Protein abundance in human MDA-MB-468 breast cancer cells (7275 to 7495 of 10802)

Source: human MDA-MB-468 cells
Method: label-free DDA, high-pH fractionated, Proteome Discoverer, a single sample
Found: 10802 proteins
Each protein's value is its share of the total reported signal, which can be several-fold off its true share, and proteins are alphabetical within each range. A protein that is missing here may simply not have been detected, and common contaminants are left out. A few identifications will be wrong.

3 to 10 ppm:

| gene name | protein |
| --- | --- |
| ABCC2 | ATP-binding cassette sub-family C member 2 |
| ABHD17A | Alpha/beta hydrolase domain-containing protein 17A |
| ABHD17C | Alpha/beta hydrolase domain-containing protein 17C |
| ACSS3 | Acyl-CoA synthetase short-chain family member 3, mitochondrial |
| ADAT3 | Probable inactive tRNA-specific adenosine deaminase-like protein 3 |
| AIFM2 | Ferroptosis suppressor protein 1 |
| AMMECR1 | Nuclear protein AMMECR1 |
| AMOTL1 | Angiomotin-like protein 1 |
| ANKRD40 | Ankyrin repeat domain-containing protein 40 |
| ANKS4B | Ankyrin repeat and SAM domain-containing protein 4B |
| AP4E1 | AP-4 complex subunit epsilon-1 |
| APBB1 | Amyloid beta precursor protein binding family B member 1 |
| APOBEC3C | DNA dC->dU-editing enzyme APOBEC-3C |
| ARHGAP28 | Rho GTPase-activating protein 28 |
| ATF6 | Cyclic AMP-dependent transcription factor ATF-6 alpha |
| ATG4C | Cysteine protease ATG4C |
| BCL11B | B-cell lymphoma/leukemia 11B |
| BCLAF3 | BCLAF1 and THRAP3 family member 3 |
| BICD1 | Protein bicaudal D homolog 1 |
| BOK | Bcl-2-related ovarian killer protein |
| BRSK2 | Serine/threonine-protein kinase BRSK2 |
| C1orf159 | Uncharacterized protein C1orf159 |
| C1orf21 | Uncharacterized protein C1orf21 |
| CCDC138 | Coiled-coil domain-containing protein 138 |
| CCDC28A | Coiled-coil domain-containing protein 28A |
| CCNDBP1 | Cyclin-D1-binding protein 1 |
| CDCA7 | Cell division cycle-associated protein 7 |
| CDT1 | DNA replication factor Cdt1 |
| CEBPZOS | Protein CEBPZOS |
| CEP57 | Centrosomal protein of 57 kDa |
| CERS1 | Ceramide synthase 1 |
| CERS5 | Ceramide synthase 5 |
| CETN3 | Centrin-3 |
| CFAP418 | Cilia- and flagella-associated protein 418 |
| CFAP97 | Cilia- and flagella-associated protein 97 |
| CGREF1 | Cell growth regulator with EF hand domain protein 1 |
| CHPF2 | Chondroitin sulfate glucuronyltransferase |
| CHSY1 | Chondroitin sulfate synthase 1 |
| CMC4 | Cx9C motif-containing protein 4 |
| COBL | Protein cordon-bleu |
| COL5A1 | Collagen alpha-1(V) chain |
| COL9A2 | Collagen alpha-2(IX) chain |
| COLEC12 | Collectin-12 |
| COMMD7 | COMM domain-containing protein 7 |
| COQ10B | Coenzyme Q-binding protein COQ10 homolog B, mitochondrial |
| COQ4 | Ubiquinone biosynthesis protein COQ4 homolog, mitochondrial |
| COX11 | Cytochrome c oxidase assembly protein COX11, mitochondrial |
| CRADD | Death domain-containing protein CRADD |
| CREB3L4 | Cyclic AMP-responsive element-binding protein 3-like protein 4 |
| CSNK1G1 | Casein kinase I isoform gamma-1 |
| CSPP1 | Centrosome and spindle pole-associated protein 1 |
| CYP4V2 | Cytochrome P450 4V2 |
| DDX12P | Putative ATP-dependent DNA helicase DDX12 |
| DEF6 | Differentially expressed in FDCP 6 homolog |
| DENND1B | DENN domain-containing protein 1B |
| DGKD | Diacylglycerol kinase delta |
| DGUOK | Deoxyguanosine kinase, mitochondrial |
| DNMT3B | DNA (cytosine-5)-methyltransferase 3B |
| DONSON | Protein downstream neighbor of Son |
| DPY19L3 | Protein C-mannosyl-transferase DPY19L3 |
| DVL1 | Segment polarity protein dishevelled homolog DVL-1 |
| E2F6 | Transcription factor E2F6 |
| EDEM2 | ER degradation-enhancing alpha-mannosidase-like protein 2 |
| EEIG1 | Early estrogen-induced gene 1 protein |
| EIF4EBP2 | Eukaryotic translation initiation factor 4E-binding protein 2 |
| ELAC1 | Zinc phosphodiesterase ELAC protein 1 |
| ELOVL7 | Very long chain fatty acid elongase 7 |
| ELP5 | Elongator complex protein 5 |
| ELP6 | Elongator complex protein 6 |
| ENTREP3 | Protein ENTREP3 |
| ERRFI1 | ERBB receptor feedback inhibitor 1 |
| FAAP100 | Fanconi anemia core complex-associated protein 100 |
| FAM169A | Soluble lamin-associated protein of 75 kDa |
| FAM204A | Protein FAM204A |
| FBXW2 | F-box/WD repeat-containing protein 2 |
| FBXW5 | F-box/WD repeat-containing protein 5 |
| FMC1 | Protein FMC1 homolog |
| G6PC3 | Glucose-6-phosphatase 3 |
| GABARAPL1 | Gamma-aminobutyric acid receptor-associated protein-like 1 |
| GAREM1 | GRB2-associated and regulator of MAPK protein 1 |
| GAS2L3 | GAS2-like protein 3 |
| GEMIN8 | Gem-associated protein 8 |
| GGACT | Gamma-glutamylaminecyclotransferase |
| GLMP | Glycosylated lysosomal membrane protein |
| GPANK1 | G patch domain and ankyrin repeat-containing protein 1 |
| GPBP1L1 | Vasculin-like protein 1 |
| GPC1 | Glypican-1 |
| GPN1 | GPN-loop GTPase 1 |
| GPN3 | GPN-loop GTPase 3 |
| GPSM1 | G-protein-signaling modulator 1 |
| GREB1L | GREB1-like protein |
| GSTT2B | Glutathione S-transferase theta-2B |
| GUCY1A1 | Guanylate cyclase soluble subunit alpha-1 |
| HEXD | Hexosaminidase D |
| HHEX | Hematopoietically-expressed homeobox protein HHEX |
| HMGCR | 3-hydroxy-3-methylglutaryl-coenzyme A reductase |
| HYCC2 | Hyccin 2 |
| IFT57 | Intraflagellar transport protein 57 homolog |
| INO80B | INO80 complex subunit B |
| INTS15 | Integrator complex subunit 15 |
| IPMK | Inositol polyphosphate multikinase |
| IRF6 | Interferon regulatory factor 6 |
| ITGA7 | Integrin alpha-7 |
| JOSD1 | Josephin-1 |
| JTB | Protein JTB |
| KDF1 | Keratinocyte differentiation factor 1 |
| KRCC1 | Lysine-rich coiled-coil protein 1 |
| L3MBTL4 | Lethal(3)malignant brain tumor-like protein 4 |
| LARP1B | La-related protein 1B |
| LENG9 | Leukocyte receptor cluster member 9 |
| LIAT1 | Protein LIAT1 |
| LMX1B | LIM homeobox transcription factor 1-beta |
| LRG1 | Leucine-rich alpha-2-glycoprotein |
| LSM1 | U6 snRNA-associated Sm-like protein LSm1 |
| LYST | Lysosomal-trafficking regulator |
| MAFK | Transcription factor MafK |
| MAX | Protein max |
| MEST | Mesoderm-specific transcript homolog protein |
| METTL17 | Ribosome assembly protein METTL17, mitochondrial |
| METTL2B | tRNA N(3)-cytidine methyltransferase METTL2B |
| MFHAS1 | Malignant fibrous histiocytoma-amplified sequence 1 |
| MINDY3 | Ubiquitin carboxyl-terminal hydrolase MINDY-3 |
| MOB3A | MOB kinase activator 3A |
| MTERF1 | Transcription termination factor 1, mitochondrial |
| MYO7B | Unconventional myosin-VIIb |
| NPR2 | Atrial natriuretic peptide receptor 2 |
| NTHL1 | Endonuclease III-like protein 1 |
| NUDT22 | Uridine diphosphate glucose pyrophosphatase NUDT22 |
| ODF2 | Outer dense fiber protein 2 |
| ORAI1 | Calcium release-activated calcium channel protein 1 |
| OXLD1 | Oxidoreductase-like domain-containing protein 1 |
| PARD3B | Partitioning defective 3 homolog B |
| PCGF5 | Polycomb group RING finger protein 5 |
| PDE8B | High affinity cAMP-specific and IBMX-insensitive 3',5'-cyclic phosphodiesterase 8B |
| PDK2 | [Pyruvate dehydrogenase (acetyl-transferring)] kinase isozyme 2, mitochondrial |
| PEX10 | Peroxisome biogenesis factor 10 |
| PEX26 | Peroxisome assembly protein 26 |
| PHF19 | PHD finger protein 19 |
| PITPNC1 | Cytoplasmic phosphatidylinositol transfer protein 1 |
| PJA2 | E3 ubiquitin-protein ligase Praja-2 |
| PLA2G15 | Lysosomal phospholipase A and acyltransferase |
| PLEKHG1 | Pleckstrin homology domain-containing family G member 1 |
| PLEKHJ1 | Pleckstrin homology domain-containing family J member 1 |
| POLR1H | DNA-directed RNA polymerase I subunit RPA12 |
| POMGNT2 | Protein O-linked-mannose beta-1,4-N-acetylglucosaminyltransferase 2 |
| PPP1R1B | Protein phosphatase 1 regulatory subunit 1B |
| PPP2R5B | Serine/threonine-protein phosphatase 2A 56 kDa regulatory subunit beta isoform |
| PPP3CC | Serine/threonine-protein phosphatase 2B catalytic subunit gamma isoform |
| PPTC7 | Protein phosphatase PTC7 homolog |
| PSMC3IP | Homologous-pairing protein 2 homolog |
| PTTG1 | Securin |
| RAP1GAP | Rap1 GTPase-activating protein 1 |
| RASSF7 | Ras association domain-containing protein 7 |
| REST | RE1-silencing transcription factor |
| RHOBTB1 | Rho-related BTB domain-containing protein 1 |
| RMDN2 | Regulator of microtubule dynamics protein 2 |
| RNASET2 | Ribonuclease T2 |
| RNF34 | E3 ubiquitin-protein ligase RNF34 |
| RPAIN | RPA-interacting protein |
| RPS6KC1 | Ribosomal protein S6 kinase delta-1 |
| SARAF | Store-operated calcium entry-associated regulatory factor |
| SCNM1 | Sodium channel modifier 1 |
| SENP7 | Sentrin-specific protease 7 |
| SESN2 | Sestrin-2 |
| SHROOM2 | Protein Shroom2 |
| SLC23A2 | Solute carrier family 23 member 2 |
| SLC25A46 | Mitochondrial outer membrane protein SLC25A46 |
| SLC35A1 | CMP-sialic acid transporter |
| SLC45A3 | Solute carrier family 45 member 3 |
| SLF2 | SMC5-SMC6 complex localization factor protein 2 |
| SMAD3 | Mothers against decapentaplegic homolog 3 |
| SNX29 | Sorting nexin-29 |
| SOS2 | Son of sevenless homolog 2 |
| SP2 | Transcription factor Sp2 |
| SPIDR | DNA repair-scaffolding protein |
| SPOP | Speckle-type POZ protein |
| STARD3NL | STARD3 N-terminal-like protein |
| STK16 | Serine/threonine-protein kinase 16 |
| SVIP | Small VCP/p97-interacting protein |
| SYDE2 | Rho GTPase-activating protein SYDE2 |
| SYNGR1 | Synaptogyrin-1 |
| TAF12 | Transcription initiation factor TFIID subunit 12 |
| TAF1C | TATA box-binding protein-associated factor RNA polymerase I subunit C |
| TBC1D30 | TBC1 domain family member 30 |
| TBC1D8B | TBC1 domain family member 8B |
| TBXAS1 | Thromboxane-A synthase |
| TCEA2 | Transcription elongation factor A protein 2 |
| TDG | G/T mismatch-specific thymine DNA glycosylase |
| TEAD1 | Transcriptional enhancer factor TEF-1 |
| TGIF1 | Homeobox protein TGIF1 |
| TLX1 | T-cell leukemia homeobox protein 1 |
| TMCO4 | Transmembrane and coiled-coil domain-containing protein 4 |
| TMEM135 | Transmembrane protein 135 |
| TMEM161B | Transmembrane protein 161B |
| TMEM238 | Transmembrane protein 238 |
| TNKS | Poly [ADP-ribose] polymerase tankyrase-1 |
| TRANK1 | TPR and ankyrin repeat-containing protein 1 |
| TRIM13 | E3 ubiquitin-protein ligase TRIM13 |
| TRIM37 | E3 ubiquitin-protein ligase TRIM37 |
| TRIM45 | E3 ubiquitin-protein ligase TRIM45 |
| TTC7B | Tetratricopeptide repeat protein 7B |
| TUSC3 | Dolichyl-diphosphooligosaccharide--protein glycosyltransferase subunit TUSC3 |
| TXNRD3 | Thioredoxin reductase 3 |
| UBXN2B | UBX domain-containing protein 2B |
| UGCG | Ceramide glucosyltransferase |
| VGF | Neurosecretory protein VGF |
| VMA22 | Vacuolar ATPase assembly protein VMA22 |
| VWA1 | von Willebrand factor A domain-containing protein 1 |
| WASHC2A | WASH complex subunit 2A |
| ZBTB17 | Zinc finger and BTB domain-containing protein 17 |
| ZBTB48 | Zinc finger and BTB domain-containing protein 48 |
| ZC3H11B | Zinc finger CCCH domain-containing protein 11B |
| ZFHX3 | Zinc finger homeobox protein 3 |
| ZFP62 | Zinc finger protein 62 homolog |
| ZNF114 | Zinc finger protein 114 |
| ZNF319 | Zinc finger protein 319 |
| ZNF329 | Zinc finger protein 329 |
| ZNF511 | Zinc finger protein 511 |
| ZNF532 | Zinc finger protein 532 |
| ZNF7 | Zinc finger protein 7 |
| ZNF865 | Zinc finger protein 865 |